LOC100792702, Importin N-terminal domain-containing protein, Glycine max

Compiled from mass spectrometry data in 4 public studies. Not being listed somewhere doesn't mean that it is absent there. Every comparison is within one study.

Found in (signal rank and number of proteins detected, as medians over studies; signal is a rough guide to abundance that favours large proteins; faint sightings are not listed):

- root; no. 1100 of 5500 (1 study)
- tofu; no. 910 of 1300 (1 study)
- leaf; no. 2300 of 7200 (1 study)
- radicle; no. 1800 of 3100 (1 study)